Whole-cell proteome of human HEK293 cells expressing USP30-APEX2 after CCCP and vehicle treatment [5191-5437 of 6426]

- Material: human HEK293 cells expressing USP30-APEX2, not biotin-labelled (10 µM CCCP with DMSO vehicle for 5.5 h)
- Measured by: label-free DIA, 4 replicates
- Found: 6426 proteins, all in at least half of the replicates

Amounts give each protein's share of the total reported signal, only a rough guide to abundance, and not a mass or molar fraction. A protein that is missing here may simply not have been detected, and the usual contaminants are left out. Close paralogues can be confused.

- HID1 (Protein HID1) | 12 ppm
- SPTBN2 (Spectrin beta chain, non-erythrocytic 2) | 12 ppm
- FAS (Tumor necrosis factor receptor superfamily member 6) | 12 ppm
- STARD7 (StAR-related lipid transfer protein 7, mitochondrial) | 12 ppm
- ARL6 (ADP-ribosylation factor-like protein 6) | 12 ppm
- SELENOH (Selenoprotein H) | 12 ppm
- TRIP11 (Thyroid receptor-interacting protein 11) | 12 ppm
- MCCC1 (Methylcrotonoyl-CoA carboxylase subunit alpha, mitochondrial) | 12 ppm
- FIGNL1 (Fidgetin-like protein 1) | 12 ppm
- ISCA1 (Iron-sulfur cluster assembly 1 homolog, mitochondrial) | 12 ppm
- RNF167 (E3 ubiquitin-protein ligase RNF167) | 12 ppm
- C3orf38 (Uncharacterized protein C3orf38) | 12 ppm
- SNAP47 (Synaptosomal-associated protein 47) | 12 ppm
- RFX5 (DNA-binding protein RFX5) | 12 ppm
- MAP3K4 (Mitogen-activated protein kinase kinase kinase 4) | 12 ppm
- RAB11FIP5 (Rab11 family-interacting protein 5) | 12 ppm
- SKP2 (S-phase kinase-associated protein 2) | 12 ppm
- KDM3A (Lysine-specific demethylase 3A) | 12 ppm
- MRPS18C (Small ribosomal subunit protein bS18m) | 12 ppm
- COA1 (Cytochrome c oxidase assembly factor 1 homolog) | 12 ppm
- MTFR1L (Mitochondrial fission regulator 1-like) | 12 ppm
- TOPBP1 (DNA topoisomerase 2-binding protein 1) | 12 ppm
- NFKB1 (Nuclear factor NF-kappa-B p105 subunit) | 12 ppm
- ALG11 (GDP-Man:Man(3)GlcNAc(2)-PP-Dol alpha-1,2-mannosyltransferase) | 12 ppm
- INPP4A (Inositol polyphosphate-4-phosphatase type I A) | 12 ppm
- AGPAT5 (1-acyl-sn-glycerol-3-phosphate acyltransferase epsilon) | 12 ppm
- N4BP1 (NEDD4-binding protein 1) | 12 ppm
- MOCS2 (Molybdopterin synthase catalytic subunit) | 12 ppm
- ENPP4 (Bis(5'-adenosyl)-triphosphatase ENPP4) | 12 ppm
- EP400 (E1A-binding protein p400) | 12 ppm
- RNPC3 (RNA-binding region-containing protein 3) | 12 ppm
- EPN2 (Epsin-2) | 12 ppm
- TOM1L2 (TOM1-like protein 2) | 12 ppm
- CDK5RAP1 (Mitochondrial tRNA methylthiotransferase CDK5RAP1) | 12 ppm
- DNMBP (Dynamin-binding protein) | 12 ppm
- TMEM63B (Mechanosensitive cation channel TMEM63B) | 12 ppm, seen in 3 of 4
- L3MBTL3 (Lethal(3)malignant brain tumor-like protein 3) | 12 ppm
- AVL9 (Late secretory pathway protein AVL9 homolog) | 12 ppm
- TNRC18 (Trinucleotide repeat-containing gene 18 protein) | 12 ppm
- WRN (Bifunctional 3'-5' exonuclease/ATP-dependent helicase WRN) | 12 ppm
- BLTP2 (Bridge-like lipid transfer protein family member 2) | 12 ppm
- RASAL2 (Ras GTPase-activating protein nGAP) | 12 ppm
- MBIP (MAP3K12-binding inhibitory protein 1) | 12 ppm
- DPH6 (Diphthine--ammonia ligase) | 12 ppm
- CTCF (Transcriptional repressor CTCF) | 12 ppm
- CHPF2 (Chondroitin sulfate glucuronyltransferase) | 12 ppm
- CERS5 (Ceramide synthase 5) | 12 ppm, seen in 3 of 4
- CCDC85C (Coiled-coil domain-containing protein 85C) | 12 ppm
- PTS (6-pyruvoyl tetrahydrobiopterin synthase) | 12 ppm
- OS9 (Protein OS-9) | 12 ppm
- RARS2 (Probable arginine--tRNA ligase, mitochondrial) | 12 ppm
- LYSMD2 (LysM and putative peptidoglycan-binding domain-containing protein 2) | 12 ppm, seen in 3 of 4
- HECTD4 (Probable E3 ubiquitin-protein ligase HECTD4) | 12 ppm
- WWP2 (NEDD4-like E3 ubiquitin-protein ligase WWP2) | 12 ppm
- ODR4 (Protein odr-4 homolog) | 12 ppm
- CCDC97 (Coiled-coil domain-containing protein 97) | 12 ppm
- GGA3 (ADP-ribosylation factor-binding protein GGA3) | 11 ppm
- LLGL2 (LLGL scribble cell polarity complex component 2) | 11 ppm
- SATB2 (DNA-binding protein SATB2) | 11 ppm
- XYLB (Xylulose kinase) | 11 ppm
- HIRA (Protein HIRA) | 11 ppm
- ZNHIT3 (Zinc finger HIT domain-containing protein 3) | 11 ppm
- MRTFA (Myocardin-related transcription factor A) | 11 ppm
- MTRR (Methionine synthase reductase) | 11 ppm
- MSL3 (MSL complex subunit 3) | 11 ppm
- NFRKB (Nuclear factor related to kappa-B-binding protein) | 11 ppm
- LZTS2 (Leucine zipper putative tumor suppressor 2) | 11 ppm
- TP53I11 (Tumor protein p53-inducible protein 11) | 11 ppm
- SLC7A6OS (Probable RNA polymerase II nuclear localization protein SLC7A6OS) | 11 ppm
- KXD1 (KxDL motif-containing protein 1) | 11 ppm
- CAMK1D (Calcium/calmodulin-dependent protein kinase type 1D) | 11 ppm
- MICU2 (Calcium uptake protein 2, mitochondrial) | 11 ppm
- Q6ZSR9 (Uncharacterized protein FLJ45252) | 11 ppm
- SNTA1 (Alpha-1-syntrophin) | 11 ppm
- MTERF4 (Transcription termination factor 4, mitochondrial) | 11 ppm
- ARHGAP18 (Rho GTPase-activating protein 18) | 11 ppm
- CHKA (Choline kinase alpha) | 11 ppm
- CEP135 (Centrosomal protein of 135 kDa) | 11 ppm
- URB1 (Nucleolar pre-ribosomal-associated protein 1) | 11 ppm
- SLC26A6 (Solute carrier family 26 member 6) | 11 ppm
- BCL2L2 (Bcl-2-like protein 2) | 11 ppm
- MED27 (Mediator of RNA polymerase II transcription subunit 27) | 11 ppm
- CD58 (Lymphocyte function-associated antigen 3) | 11 ppm, seen in 3 of 4
- TGOLN2 (Trans-Golgi network integral membrane protein 2) | 11 ppm
- UBR2 (E3 ubiquitin-protein ligase UBR2) | 11 ppm
- PRPF18 (Pre-mRNA-splicing factor 18) | 11 ppm
- SLC16A10 (Monocarboxylate transporter 10) | 11 ppm
- MCUB (Calcium uniporter regulatory subunit MCUb, mitochondrial) | 11 ppm
- ZHX3 (Zinc fingers and homeoboxes protein 3) | 11 ppm
- UPRT (Uracil phosphoribosyltransferase homolog) | 11 ppm
- ARSB (Arylsulfatase B) | 11 ppm
- TDRD7 (Tudor domain-containing protein 7) | 11 ppm
- ARHGEF40 (Rho guanine nucleotide exchange factor 40) | 11 ppm
- SLC6A8 (Sodium- and chloride-dependent creatine transporter 1) | 11 ppm
- INPP5K (Inositol polyphosphate 5-phosphatase K) | 11 ppm
- STAMBPL1 (AMSH-like protease) | 11 ppm
- ITGA1 (Integrin alpha-1) | 11 ppm
- ARFGEF3 (Brefeldin A-inhibited guanine nucleotide-exchange protein 3) | 11 ppm
- USP34 (Ubiquitin carboxyl-terminal hydrolase 34) | 11 ppm
- GGT7 (Glutathione hydrolase 7) | 11 ppm
- FBXO3 (F-box only protein 3) | 11 ppm
- TTL (Tubulin--tyrosine ligase) | 11 ppm
- TOR2A (Torsin-2A) | 11 ppm
- DOCK4 (Dedicator of cytokinesis protein 4) | 11 ppm
- NGLY1 (Peptide-N(4)-(N-acetyl-beta-glucosaminyl)asparagine amidase) | 11 ppm
- SHCBP1 (SHC SH2 domain-binding protein 1) | 11 ppm
- PYROXD1 (Pyridine nucleotide-disulfide oxidoreductase domain-containing protein 1) | 11 ppm
- AKAP10 (A-kinase anchor protein 10, mitochondrial) | 11 ppm
- TRAPPC12 (Trafficking protein particle complex subunit 12) | 11 ppm
- ZNF148 (Zinc finger protein 148) | 11 ppm
- DTL (Denticleless protein homolog) | 11 ppm
- FANCA (Fanconi anemia group A protein) | 11 ppm
- MND1 (Meiotic nuclear division protein 1 homolog) | 11 ppm
- SLC25A51 (Mitochondrial nicotinamide adenine dinucleotide transporter SLC25A51) | 11 ppm
- NKTR (NK-tumor recognition protein) | 11 ppm
- ARL5B (ADP-ribosylation factor-like protein 5B) | 11 ppm
- SHROOM2 (Protein Shroom2) | 11 ppm
- SLC9A7 (Sodium/hydrogen exchanger 7) | 11 ppm
- ATAD5 (ATPase family AAA domain-containing protein 5) | 11 ppm
- RB1CC1 (RB1-inducible coiled-coil protein 1) | 11 ppm
- CCDC8 (Coiled-coil domain-containing protein 8) | 11 ppm
- PEX19 (Peroxisomal biogenesis factor 19) | 11 ppm
- SRGAP1 (SLIT-ROBO Rho GTPase-activating protein 1) | 11 ppm
- THEM4 (Acyl-coenzyme A thioesterase THEM4) | 11 ppm
- TBC1D10A (TBC1 domain family member 10A) | 11 ppm
- CHDH (Choline dehydrogenase, mitochondrial) | 11 ppm
- SV2A (Synaptic vesicle glycoprotein 2A) | 11 ppm
- INPP5A (Inositol polyphosphate-5-phosphatase A) | 11 ppm
- CRCP (DNA-directed RNA polymerase III subunit RPC9) | 11 ppm
- TADA2B (Transcriptional adapter 2-beta) | 11 ppm
- CADPS2 (Calcium-dependent secretion activator 2) | 11 ppm
- MFAP3 (Microfibril-associated glycoprotein 3) | 11 ppm
- NUMB (Protein numb homolog) | 11 ppm
- RAVER2 (Ribonucleoprotein PTB-binding 2) | 11 ppm
- WRAP53 (Telomerase Cajal body protein 1) | 11 ppm
- FHIT (Bis(5'-adenosyl)-triphosphatase) | 11 ppm
- ACAD8 (Isobutyryl-CoA dehydrogenase, mitochondrial) | 11 ppm
- HMGXB4 (HMG domain-containing protein 4) | 11 ppm
- ESRRA (Steroid hormone receptor ERR1) | 11 ppm
- OFD1 (Centriole and centriolar satellite protein OFD1) | 11 ppm
- MBOAT2 (Membrane-bound glycerophospholipid O-acyltransferase 2) | 11 ppm
- APOE (Apolipoprotein E) | 11 ppm
- TXNDC15 (Thioredoxin domain-containing protein 15) | 11 ppm
- CD81 (CD81 antigen) | 11 ppm
- OXNAD1 (Oxidoreductase NAD-binding domain-containing protein 1) | 11 ppm
- NID1 (Nidogen-1) | 11 ppm
- CCDC90B (Coiled-coil domain-containing protein 90B, mitochondrial) | 11 ppm
- L1RE1 (LINE-1 retrotransposable element ORF1 protein) | 11 ppm
- CYB5D2 (Neuferricin) | 11 ppm
- CRYBG3 (Very large A-kinase anchor protein) | 11 ppm
- PROCR (Endothelial protein C receptor) | 11 ppm
- IFT22 (Intraflagellar transport protein 22 homolog) | 11 ppm
- MTMR7 (Phosphatidylinositol-3-phosphate phosphatase MTMR7) | 11 ppm
- MTHFR (Methylenetetrahydrofolate reductase (NADPH)) | 11 ppm
- MED8 (Mediator of RNA polymerase II transcription subunit 8) | 11 ppm
- CCNYL1 (Cyclin-Y-like protein 1) | 11 ppm
- SMARCAL1 (SWI/SNF-related matrix-associated actin-dependent regulator of chromatin subfamily A-like protein 1) | 11 ppm
- TOP3A (DNA topoisomerase 3-alpha) | 11 ppm
- HLA-B (HLA class I histocompatibility antigen, B alpha chain) | 11 ppm
- ANKRD46 (Ankyrin repeat domain-containing protein 46) | 11 ppm
- PLEKHA7 (Pleckstrin homology domain-containing family A member 7) | 11 ppm
- ZDHHC20 (Palmitoyltransferase ZDHHC20) | 11 ppm
- C5orf24 (UPF0461 protein C5orf24) | 11 ppm
- WDR24 (GATOR2 complex protein WDR24) | 11 ppm
- LONP2 (Lon protease homolog 2, peroxisomal) | 11 ppm
- INTS6 (Integrator complex subunit 6) | 11 ppm
- NDUFAF5 (Arginine-hydroxylase NDUFAF5, mitochondrial) | 11 ppm
- TRPS1 (Zinc finger transcription factor Trps1) | 11 ppm
- GOLIM4 (Golgi integral membrane protein 4) | 11 ppm
- RANGRF (Ran guanine nucleotide release factor) | 11 ppm
- SAPCD2 (Suppressor APC domain-containing protein 2) | 10 ppm
- PTK2 (Focal adhesion kinase 1) | 10 ppm
- ZFYVE27 (Protrudin) | 10 ppm
- GPRASP2 (G-protein coupled receptor-associated sorting protein 2) | 10 ppm
- INTS12 (Integrator complex subunit 12) | 10 ppm
- DGCR8 (Microprocessor complex subunit DGCR8) | 10 ppm
- CAV1 (Caveolin-1) | 10 ppm
- FNBP1L (Formin-binding protein 1-like) | 10 ppm
- TTC9 (Tetratricopeptide repeat protein 9A) | 10 ppm
- NOMO3/NOMO2 (BOS complex subunit NOMO3) | 10 ppm
- PSMC3IP (Homologous-pairing protein 2 homolog) | 10 ppm
- ENOSF1 (Mitochondrial enolase superfamily member 1) | 10 ppm
- EFHD1 (EF-hand domain-containing protein D1) | 10 ppm
- DCLK2 (Serine/threonine-protein kinase DCLK2) | 10 ppm
- MYO9A (Unconventional myosin-IXa) | 10 ppm
- ZDHHC5 (Palmitoyltransferase ZDHHC5) | 10 ppm
- ARL14EP (ARL14 effector protein) | 10 ppm
- SUFU (Suppressor of fused homolog) | 10 ppm
- TSEN2 (tRNA-splicing endonuclease subunit Sen2) | 10 ppm
- ZBED1 (E3 SUMO-protein ligase ZBED1) | 10 ppm
- DNAJC6 (Auxilin) | 10 ppm
- DONSON (Protein downstream neighbor of Son) | 10 ppm
- CHCHD4 (Mitochondrial intermembrane space import and assembly protein 40) | 10 ppm
- ATP2C1 (Calcium-transporting ATPase type 2C member 1) | 10 ppm
- CPNE2 (Copine-2) | 10 ppm
- NCOA7 (Nuclear receptor coactivator 7) | 10 ppm
- TRIM4 (E3 ubiquitin-protein ligase TRIM4) | 10 ppm
- RAD54L2 (Helicase ARIP4) | 10 ppm
- RICTOR (Rapamycin-insensitive companion of mTOR) | 10 ppm
- TRIM21 (E3 ubiquitin-protein ligase TRIM21) | 10 ppm
- CCNL2 (Cyclin-L2) | 10 ppm
- HSF1 (Heat shock factor protein 1) | 10 ppm
- SMG6 (Telomerase-binding protein EST1A) | 10 ppm
- QSOX2 (Sulfhydryl oxidase 2) | 10 ppm
- GSTT2/GSTT2B (Glutathione S-transferase theta-2) | 10 ppm
- ASAP2 (Arf-GAP with SH3 domain, ANK repeat and PH domain-containing protein 2) | 10 ppm
- UBE3D (E3 ubiquitin-protein ligase E3D) | 10 ppm
- PIGA (Phosphatidylinositol N-acetylglucosaminyltransferase subunit A) | 10 ppm
- DNMT3B (DNA (cytosine-5)-methyltransferase 3B) | 10 ppm
- FAM83D (Protein FAM83D) | 10 ppm
- PPP1R18 (Phostensin) | 10 ppm
- PCIF1 (mRNA (2'-O-methyladenosine-N(6)-)-methyltransferase) | 10 ppm
- DIPK2A (Divergent protein kinase domain 2A) | 10 ppm
- FOXP1 (Forkhead box protein P1) | 10 ppm
- DYNC2LI1 (Cytoplasmic dynein 2 light intermediate chain 1) | 10 ppm
- RPS6KA4 (Ribosomal protein S6 kinase alpha-4) | 10 ppm
- EEF2K (Eukaryotic elongation factor 2 kinase) | 10 ppm
- ZNF143 (Zinc finger protein 143) | 10 ppm
- EIF2AK1 (Eukaryotic translation initiation factor 2-alpha kinase 1) | 10 ppm
- DIS3L (DIS3-like exonuclease 1) | 10 ppm
- TPRG1L (Tumor protein p63-regulated gene 1-like protein) | 10 ppm
- OSBPL10 (Oxysterol-binding protein-related protein 10) | 10 ppm
- PAAT (ATPase PAAT) | 10 ppm
- DNAH9 (Dynein axonemal heavy chain 9) | 10 ppm, seen in 3 of 4
- ZYG11B (Protein zyg-11 homolog B) | 10 ppm
- SLC44A1 (Choline transporter-like protein 1) | 10 ppm
- UGT8 (2-hydroxyacylsphingosine 1-beta-galactosyltransferase) | 10 ppm
- LZTR1 (Leucine-zipper-like transcriptional regulator 1) | 10 ppm
- COX16 (Cytochrome c oxidase assembly protein COX16 homolog, mitochondrial) | 10 ppm
- TMEM35A (Novel acetylcholine receptor chaperone) | 10 ppm
- CASC3 (Protein CASC3) | 10 ppm
- KAT2A (Histone acetyltransferase KAT2A) | 10 ppm
- AGAP1 (Arf-GAP with GTPase, ANK repeat and PH domain-containing protein 1) | 10 ppm
- CLK3 (Dual specificity protein kinase CLK3) | 10 ppm
- SH2B1 (SH2B adapter protein 1) | 9.9 ppm
- NCOR2 (Nuclear receptor corepressor 2) | 9.9 ppm
- MPC1 (Mitochondrial pyruvate carrier 1) | 9.9 ppm
- SLC6A15 (Sodium-dependent neutral amino acid transporter B(0)AT2) | 9.9 ppm
- STX3 (Syntaxin-3) | 9.9 ppm
- IFNGR1 (Interferon gamma receptor 1) | 9.9 ppm
- RNF5 (E3 ubiquitin-protein ligase RNF5) | 9.9 ppm
- ZNF280C (Zinc finger protein 280C) | 9.9 ppm
- AP4E1 (AP-4 complex subunit epsilon-1) | 9.9 ppm
- KSR1 (Kinase suppressor of Ras 1) | 9.9 ppm
- MIS18A (Protein Mis18-alpha) | 9.9 ppm
- MED30 (Mediator of RNA polymerase II transcription subunit 30) | 9.8 ppm
- CLCN3 (H(+)/Cl(-) exchange transporter 3) | 9.8 ppm